Danio rerio Dynamin-2 (dnm3b)

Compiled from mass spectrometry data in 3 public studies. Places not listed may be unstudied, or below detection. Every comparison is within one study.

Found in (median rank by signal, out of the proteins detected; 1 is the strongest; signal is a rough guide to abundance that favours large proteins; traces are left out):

tectum and habenula  no. 140 of 720 (1 study)
telencephalon  no. 160 of 700 (1 study)
medulla oblongata  no. 180 of 580 (1 study)
embryo  no. 3100 of 7700 (1 study)

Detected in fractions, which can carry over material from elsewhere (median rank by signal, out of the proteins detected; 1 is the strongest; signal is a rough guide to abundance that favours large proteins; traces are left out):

retina photoreceptors, outer segments  no. 140 of 1000 (1 study)